Title: HexCer 18:1;O2/20:1

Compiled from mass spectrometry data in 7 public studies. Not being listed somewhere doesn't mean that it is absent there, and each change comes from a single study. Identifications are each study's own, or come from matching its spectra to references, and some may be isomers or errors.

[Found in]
liver (Mus musculus)  2 studies
dermal fibroblasts (Homo sapiens)  1 study
superior frontal grey matter (Homo sapiens)  1 study
superior frontal white matter (Homo sapiens)  1 study
superior parietal grey matter (Homo sapiens)  1 study
superior parietal white matter (Homo sapiens)  1 study
T3M4 cells (Homo sapiens)  1 study
liver tumor (Mus musculus)  1 study

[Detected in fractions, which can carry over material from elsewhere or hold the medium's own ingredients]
SH-SY5Y cells, endolysosomes (Homo sapiens)  1 study

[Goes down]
human feces; colorectal cancer vs healthy controls: 2.4x (n=30)